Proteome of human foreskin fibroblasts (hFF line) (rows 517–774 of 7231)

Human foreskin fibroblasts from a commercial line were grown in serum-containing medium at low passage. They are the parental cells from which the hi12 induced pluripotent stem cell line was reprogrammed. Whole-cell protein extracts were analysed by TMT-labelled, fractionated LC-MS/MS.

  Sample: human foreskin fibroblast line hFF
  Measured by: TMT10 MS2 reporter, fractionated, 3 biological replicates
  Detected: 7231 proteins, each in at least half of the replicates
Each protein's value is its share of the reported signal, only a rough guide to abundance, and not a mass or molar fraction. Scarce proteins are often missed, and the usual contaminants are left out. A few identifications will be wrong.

Symbol,Protein id,Protein name,Share (%)
HNRNPK,P61978,Heterogeneous nuclear ribonucleoprotein K,0.038
ADAR,P55265,Double-stranded RNA-specific adenosine deaminase,0.038
ITSN1,Q15811,Intersectin-1,0.038
DHX29,Q7Z478,ATP-dependent RNA helicase DHX29,0.038
TJP1,Q07157,Tight junction protein 1,0.038
REXO2,Q9Y3B8,"Oligoribonuclease, mitochondrial",0.037
ABCF2,Q9UG63,ATP-binding cassette sub-family F member 2,0.037
UPF1,Q92900,Regulator of nonsense transcripts 1,0.037
RAB1A,P62820,Ras-related protein Rab-1A,0.037
HADHB,P55084,"Trifunctional enzyme subunit beta, mitochondrial",0.037
RECK,O95980,Reversion-inducing cysteine-rich protein with Kazal motifs,0.037
IDH1,O75874,Isocitrate dehydrogenase [NADP] cytoplasmic,0.037
BASP1,P80723,Brain acid soluble protein 1,0.037
CAD,P27708,Multifunctional protein CAD,0.037
RABGAP1,Q9Y3P9,Rab GTPase-activating protein 1,0.037
TXNRD1,Q16881,"Thioredoxin reductase 1, cytoplasmic",0.037
TOMM70,O94826,Mitochondrial import receptor subunit TOM70,0.037
POLR2A,P24928,DNA-directed RNA polymerase II subunit RPB1,0.037
PRKCA,P17252,Protein kinase C alpha type,0.037
UBAP2L,Q14157,Ubiquitin-associated protein 2-like,0.037
HNRNPUL1,Q9BUJ2,Heterogeneous nuclear ribonucleoprotein U-like protein 1,0.037
PAK2,Q13177,Serine/threonine-protein kinase PAK 2,0.037
PYGL,P06737,"Glycogen phosphorylase, liver form",0.037
SRRM2,Q9UQ35,Serine/arginine repetitive matrix protein 2,0.037
SMARCA5,O60264,SWI/SNF-related matrix-associated actin-dependent regulator of chromatin subfamily A member 5,0.037
MDH2,P40926,"Malate dehydrogenase, mitochondrial",0.037
SNX2,O60749,Sorting nexin-2,0.037
ZC3HAV1,C9J6P4,"Zinc finger CCCH-type containing, antiviral 1",0.037
YBX1,P67809,Y-box-binding protein 1,0.036
SON,P18583,Protein SON,0.036
LARP1,Q6PKG0,La-related protein 1,0.036
RANGAP1,P46060,Ran GTPase-activating protein 1,0.036
PACSIN2,Q9UNF0,Protein kinase C and casein kinase substrate in neurons protein 2,0.036
DDX17,Q92841,Probable ATP-dependent RNA helicase DDX17,0.036
PSMC5,P62195,26S proteasome regulatory subunit 8,0.036
SRP54,P61011,Signal recognition particle subunit SRP54,0.036
PSMC1,P62191,26S proteasome regulatory subunit 4,0.036
PARP1,P09874,Poly [ADP-ribose] polymerase 1,0.036
HDGF,P51858,Hepatoma-derived growth factor,0.036
OPA1,O60313,"Dynamin-like GTPase OPA1, mitochondrial",0.036
VARS1,P26640,Valine--tRNA ligase,0.036
HTATSF1,O43719,17S U2 SnRNP complex component HTATSF1,0.036
UFL1,O94874,E3 UFM1-protein ligase 1,0.036
RPS9,P46781,Small ribosomal subunit protein uS4,0.036
ACADVL,P49748,"Very long-chain specific acyl-CoA dehydrogenase, mitochondrial",0.036
CD248,Q9HCU0,Endosialin,0.036
PPFIA1,Q13136,Liprin-alpha-1,0.036
LDHB,P07195,L-lactate dehydrogenase B chain,0.036
ADH5,P11766,Alcohol dehydrogenase class-3,0.036
GIGYF2,Q6Y7W6,GRB10-interacting GYF protein 2,0.036
CTSD,P07339,Cathepsin D,0.035
HNRNPL,P14866,Heterogeneous nuclear ribonucleoprotein L,0.035
BAG2,O95816,BAG family molecular chaperone regulator 2,0.035
CENPF,P49454,Centromere protein F,0.035
PGM3,O95394,Phosphoacetylglucosamine mutase,0.035
VPS13C,Q709C8,Intermembrane lipid transfer protein VPS13C,0.035
LMAN1,P49257,Protein ERGIC-53,0.035
GNAS,P63092,Guanine nucleotide-binding protein G(s) subunit alpha isoforms short,0.035
ABCE1,P61221,ATP-binding cassette sub-family E member 1,0.035
VBP1,P61758,Prefoldin subunit 3,0.035
SEC23A,Q15436,Protein transport protein Sec23A,0.035
QARS1,P47897,Glutamine--tRNA ligase,0.035
MYO5A,Q9Y4I1,Unconventional myosin-Va,0.035
EHD1,Q9H4M9,EH domain-containing protein 1,0.035
LRRFIP2,Q9Y608,Leucine-rich repeat flightless-interacting protein 2,0.035
ACO1,P21399,Cytoplasmic aconitate hydratase,0.035
RPL5,P46777,Large ribosomal subunit protein uL18,0.035
HK2,P52789,Hexokinase-2,0.035
GMPS,P49915,GMP synthase [glutamine-hydrolyzing],0.035
RCN3,Q96D15,Reticulocalbin-3,0.035
TOR1AIP1,Q5JTV8,Torsin-1A-interacting protein 1,0.035
H3C1/H3-4,P68431,Histone H3.1,0.035
RPS16,P62249,Small ribosomal subunit protein uS9,0.035
SMARCC2,F8VXC8,SWI/SNF related BAF chromatin remodeling complex subunit C2,0.035
DOCK7,Q96N67,Dedicator of cytokinesis protein 7,0.035
SLC25A3,Q00325,Solute carrier family 25 member 3,0.034
LRPAP1,P30533,Alpha-2-macroglobulin receptor-associated protein,0.034
HNRNPUL2,Q1KMD3,Heterogeneous nuclear ribonucleoprotein U-like protein 2,0.034
PLXNB2,O15031,Plexin-B2,0.034
RUFY1,Q96T51,RUN and FYVE domain-containing protein 1,0.034
SLC25A6,P12236,ADP/ATP translocase 3,0.034
LAP3,P28838,Cytosol aminopeptidase,0.034
CTSA,P10619,Lysosomal protective protein,0.034
CAB39,Q9Y376,Calcium-binding protein 39,0.034
DDX19A,Q9NUU7,ATP-dependent RNA helicase DDX19A,0.034
WASHC4,Q2M389,WASH complex subunit 4,0.034
CAPRIN1,Q14444,Caprin-1,0.034
H2AX,P16104,Histone H2AX,0.034
MDH1,P40925,"Malate dehydrogenase, cytoplasmic",0.034
HIP1,O00291,Huntingtin-interacting protein 1,0.034
GSPT1,P15170,Eukaryotic peptide chain release factor GTP-binding subunit ERF3A,0.034
TMEM43,Q9BTV4,Transmembrane protein 43,0.034
STRAP,Q9Y3F4,Serine-threonine kinase receptor-associated protein,0.034
CLIC1,O00299,Chloride intracellular channel protein 1,0.034
RPS6,P62753,Small ribosomal subunit protein eS6,0.034
ASCC3,Q8N3C0,Activating signal cointegrator 1 complex subunit 3,0.034
ARHGAP1,Q07960,Rho GTPase-activating protein 1,0.034
ACACA,Q13085,Acetyl-CoA carboxylase 1,0.033
ENAH,Q8N8S7,Protein enabled homolog,0.033
KANK2,Q63ZY3,KN motif and ankyrin repeat domain-containing protein 2,0.033
NOMO3,P69849,BOS complex subunit NOMO3,0.033
FLOT1,O75955,Flotillin-1,0.033
SCIN,Q9Y6U3,Scinderin,0.033
CYFIP1,Q7L576,Cytoplasmic FMR1-interacting protein 1,0.033
KARS1,Q15046,Lysine--tRNA ligase,0.033
SOD2,P04179,"Superoxide dismutase [Mn], mitochondrial",0.033
IDH2,P48735,"Isocitrate dehydrogenase [NADP], mitochondrial",0.033
SCARB2,Q14108,Lysosome membrane protein 2,0.033
DNMT1,P26358,DNA (cytosine-5)-methyltransferase 1,0.033
CUL2,Q13617,Cullin-2,0.033
MTOR,P42345,Serine/threonine-protein kinase mTOR,0.033
LAMA4,Q16363,Laminin subunit alpha-4,0.033
TNS3,Q68CZ2,Tensin-3,0.033
SUCLA2,Q9P2R7,"Succinate--CoA ligase [ADP-forming] subunit beta, mitochondrial",0.033
EXOC1,Q9NV70,Exocyst complex component 1,0.033
IGFBP5,P24593,Insulin-like growth factor-binding protein 5,0.033
RAB3GAP1,Q15042,Rab3 GTPase-activating protein catalytic subunit,0.033
ARPC5,O15511,Actin-related protein 2/3 complex subunit 5,0.033
DDX23,Q9BUQ8,Probable ATP-dependent RNA helicase DDX23,0.033
VAT1,Q99536,Synaptic vesicle membrane protein VAT-1 homolog,0.033
CNN1,P51911,Calponin-1,0.033
DBNL,Q9UJU6,Drebrin-like protein,0.033
PDLIM5,Q96HC4,PDZ and LIM domain protein 5,0.033
MIA3,Q5JRA6,Transport and Golgi organization protein 1 homolog,0.033
CUL3,Q13618,Cullin-3,0.033
ALDH7A1,P49419,Alpha-aminoadipic semialdehyde dehydrogenase,0.032
SF3B3,Q15393,Splicing factor 3B subunit 3,0.032
ABCC1,P33527,Multidrug resistance-associated protein 1,0.032
EIF5,P55010,Eukaryotic translation initiation factor 5,0.032
SEC24C,P53992,Protein transport protein Sec24C,0.032
AFG3L2,Q9Y4W6,Mitochondrial inner membrane m-AAA protease component AFG3L2,0.032
TOP2B,Q02880,DNA topoisomerase 2-beta,0.032
NAPA,P54920,Alpha-soluble NSF attachment protein,0.032
NUCB2,P80303,Nucleobindin-2,0.032
PDCD11,Q14690,Protein RRP5 homolog,0.032
SUPT16H,Q9Y5B9,FACT complex subunit SPT16,0.032
NRDC,O43847,Nardilysin,0.032
PCM1,Q15154,Pericentriolar material 1 protein,0.032
ANKFY1,Q9P2R3,Rabankyrin-5,0.032
POGLUT3,Q7Z4H8,Protein O-glucosyltransferase 3,0.032
P3H1,Q32P28,Prolyl 3-hydroxylase 1,0.032
FH,P07954,"Fumarate hydratase, mitochondrial",0.032
CYB5R3,P00387,NADH-cytochrome b5 reductase 3,0.032
FIP1L1,A0A0B4J203,,0.032
DDX21,Q9NR30,Nucleolar RNA helicase 2,0.032
PITPNA,Q00169,Phosphatidylinositol transfer protein alpha isoform,0.032
IGF2BP2,Q9Y6M1,Insulin-like growth factor 2 mRNA-binding protein 2,0.032
POR,P16435,NADPH--cytochrome P450 reductase,0.032
CAPNS1,P04632,Calpain small subunit 1,0.032
PDHA1,P08559,"Pyruvate dehydrogenase E1 component subunit alpha, somatic form, mitochondrial",0.032
PPFIBP1,Q86W92,Liprin-beta-1,0.032
EHBP1,Q8NDI1,EH domain-binding protein 1,0.032
CAVIN3,Q969G5,Caveolae-associated protein 3,0.032
GOLIM4,O00461,Golgi integral membrane protein 4,0.032
PSMD13,Q9UNM6,26S proteasome non-ATPase regulatory subunit 13,0.032
OSBPL8,Q9BZF1,Oxysterol-binding protein-related protein 8,0.032
FKBP15,Q5T1M5,FK506-binding protein 15,0.032
PXN,P49023,Paxillin,0.032
ALCAM,Q13740,CD166 antigen,0.032
TOP1,P11387,DNA topoisomerase 1,0.032
DNM2,P50570,Dynamin-2,0.031
DYNC1LI2,O43237,Cytoplasmic dynein 1 light intermediate chain 2,0.031
TXLNA,P40222,Alpha-taxilin,0.031
RFTN1,Q14699,Raftlin,0.031
IFIT3,O14879,Interferon-induced protein with tetratricopeptide repeats 3,0.031
FLOT2,Q14254,Flotillin-2,0.031
VDAC1,P21796,Non-selective voltage-gated ion channel VDAC1,0.031
DNAJC7,Q99615,DnaJ homolog subfamily C member 7,0.031
SCP2,P22307,Sterol carrier protein 2,0.031
AP3D1,O14617,AP-3 complex subunit delta-1,0.031
PTPN11,Q06124,Tyrosine-protein phosphatase non-receptor type 11,0.031
SEC23IP,Q9Y6Y8,SEC23-interacting protein,0.031
S100A4,P26447,Protein S100-A4,0.031
PSAT1,Q9Y617,Phosphoserine aminotransferase,0.031
GNAI2,P04899,Guanine nucleotide-binding protein G(i) subunit alpha-2,0.031
YLPM1,P49750,YLP motif-containing protein 1,0.031
TCERG1,O14776,Transcription elongation regulator 1,0.031
EIF3G,O75821,Eukaryotic translation initiation factor 3 subunit G,0.031
CACYBP,Q9HB71,Calcyclin-binding protein,0.031
PAFAH1B1,P43034,Platelet-activating factor acetylhydrolase IB subunit beta,0.031
PLOD2,O00469,"Procollagen-lysine,2-oxoglutarate 5-dioxygenase 2",0.031
MYBBP1A,Q9BQG0,Myb-binding protein 1A,0.031
EHD4,Q9H223,EH domain-containing protein 4,0.031
OSBP,P22059,Oxysterol-binding protein 1,0.031
GNS,P15586,N-acetylglucosamine-6-sulfatase,0.031
TXN,P10599,Thioredoxin,0.031
NUP153,P49790,Nuclear pore complex protein Nup153,0.031
ALDH18A1,P54886,Delta-1-pyrroline-5-carboxylate synthase,0.031
WASHC5,Q12768,WASH complex subunit 5,0.031
TUFM,P49411,"Elongation factor Tu, mitochondrial",0.031
CLTA,P09496,Clathrin light chain A,0.031
GLS,O94925,"Glutaminase kidney isoform, mitochondrial",0.031
OLA1,Q9NTK5,Obg-like ATPase 1,0.031
ARFGAP3,Q9NP61,ADP-ribosylation factor GTPase-activating protein 3,0.031
GLOD4,Q9HC38,Glyoxalase domain-containing protein 4,0.031
ARHGEF1,Q92888,Rho guanine nucleotide exchange factor 1,0.031
CROCC,Q5TZA2,Rootletin,0.031
SRRT,Q9BXP5,Serrate RNA effector molecule homolog,0.031
AIMP1,Q12904,Aminoacyl tRNA synthase complex-interacting multifunctional protein 1,0.03
CLTB,P09497,Clathrin light chain B,0.03
NSFL1C,Q9UNZ2,NSFL1 cofactor p47,0.03
GALNT2,Q10471,Polypeptide N-acetylgalactosaminyltransferase 2,0.03
PHLDB1,Q86UU1,Pleckstrin homology-like domain family B member 1,0.03
FKBP4,Q02790,Peptidyl-prolyl cis-trans isomerase FKBP4,0.03
ADK,P55263,Adenosine kinase,0.03
HMGB1/HMGB1P1,P09429,High mobility group protein B1,0.03
FNDC3A,Q9Y2H6,Fibronectin type-III domain-containing protein 3A,0.03
DBN1,Q16643,Drebrin,0.03
FAM120A,Q9NZB2,Constitutive coactivator of PPAR-gamma-like protein 1,0.03
MCM3,P25205,DNA replication licensing factor MCM3,0.03
ETF1,P62495,Eukaryotic peptide chain release factor subunit 1,0.03
PML,P29590,Protein PML,0.03
WNT5A,P41221,Protein Wnt-5a,0.03
GBF1,Q92538,Golgi-specific brefeldin A-resistance guanine nucleotide exchange factor 1,0.03
FAF2,Q96CS3,FAS-associated factor 2,0.03
NNMT,P40261,Nicotinamide N-methyltransferase,0.03
DNAJC3,Q13217,DnaJ homolog subfamily C member 3,0.03
EIF2S1,P05198,Eukaryotic translation initiation factor 2 subunit 1,0.03
YKT6,O15498,Synaptobrevin homolog YKT6,0.03
ACO2,Q99798,"Aconitate hydratase, mitochondrial",0.03
APOL2,Q9BQE5,Apolipoprotein L2,0.03
FAM114A1,Q8IWE2,Protein NOXP20,0.03
CLASP1,Q7Z460,CLIP-associating protein 1,0.03
CEMIP,Q8WUJ3,Cell migration-inducing and hyaluronan-binding protein,0.03
P3H3,Q8IVL6,Prolyl 3-hydroxylase 3,0.03
RHOC,P08134,Rho-related GTP-binding protein RhoC,0.03
CUL1,Q13616,Cullin-1,0.03
RPN2,P04844,Dolichyl-diphosphooligosaccharide--protein glycosyltransferase subunit 2,0.03
TGOLN2,O43493,Trans-Golgi network integral membrane protein 2,0.03
ASNS,P08243,Asparagine synthetase [glutamine-hydrolyzing],0.03
ADAM9,Q13443,Disintegrin and metalloproteinase domain-containing protein 9,0.03
ATP6V1A,P38606,V-type proton ATPase catalytic subunit A,0.03
OXCT1,P55809,"Succinyl-CoA:3-ketoacid coenzyme A transferase 1, mitochondrial",0.03
USP7,Q93009,Ubiquitin carboxyl-terminal hydrolase 7,0.03
BZW1,Q7L1Q6,eIF5-mimic protein 2,0.03
ACAT1,P24752,"Acetyl-CoA acetyltransferase, mitochondrial",0.029
ALDH9A1,P49189,4-trimethylaminobutyraldehyde dehydrogenase,0.029
SPECC1L,Q69YQ0,Cytospin-A,0.029
RSU1,Q15404,Ras suppressor protein 1,0.029
ARHGAP18,Q8N392,Rho GTPase-activating protein 18,0.029
GTF2I,P78347,General transcription factor II-I,0.029
RPL7A,P62424,Large ribosomal subunit protein eL8,0.029
GSS,P48637,Glutathione synthetase,0.029
CAPZA1,P52907,F-actin-capping protein subunit alpha-1,0.029
HNRNPH1,P31943,Heterogeneous nuclear ribonucleoprotein H,0.029
PARN,O95453,Poly(A)-specific ribonuclease PARN,0.029
RAP1GDS1,P52306,Rap1 GTPase-GDP dissociation stimulator 1,0.029
ST13/ST13P5,P50502,Hsc70-interacting protein,0.029
SRSF1,Q07955,Serine/arginine-rich splicing factor 1,0.029
RNPEP,Q9H4A4,Aminopeptidase B,0.029
CDV3,Q9UKY7,Protein CDV3 homolog,0.029
CNP,P09543,"2',3'-cyclic-nucleotide 3'-phosphodiesterase",0.029
LTA4H,P09960,Leukotriene A-4 hydrolase,0.029
STT3A,P46977,Dolichyl-diphosphooligosaccharide--protein glycosyltransferase subunit STT3A,0.029
RNF40,O75150,E3 ubiquitin-protein ligase BRE1B,0.029
PARVA,Q9NVD7,Alpha-parvin,0.029
C1orf198,Q9H425,Uncharacterized protein C1orf198,0.029
XPO1,O14980,Exportin-1,0.029